Title: Toxoplasma gondii TGGT1_204050 (subtilisin SUB1)

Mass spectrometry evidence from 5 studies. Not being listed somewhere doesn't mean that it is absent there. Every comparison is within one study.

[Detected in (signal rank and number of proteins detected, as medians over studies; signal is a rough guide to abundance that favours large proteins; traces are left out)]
cultured cells; #34 of 2600 (1 study)
tachyzoites; #130 of 4400 (3 studies, 26 to 180)

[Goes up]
Toxoplasma gondii infection vs uninfected, in cultured human cells: quantified only in infected (n=6)
iron depletion (deferoxamine) vs control, in Toxoplasma gondii GT1 tachyzoites purified from infected human foreskin fibroblast cultures: 2.2-fold (n=3)